**Felis catus Mannose receptor C type 2 (MRC2)**

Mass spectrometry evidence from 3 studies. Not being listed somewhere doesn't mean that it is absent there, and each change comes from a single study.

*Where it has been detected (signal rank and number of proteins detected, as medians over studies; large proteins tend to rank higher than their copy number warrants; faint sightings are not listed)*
- connective tissue	#610 of 1800 (1 study)
- renal medulla	#1400 of 2400 (1 study)
- oocytes	#1700 of 3200 (1 study)
- renal cortex	#1800 of 2600 (1 study)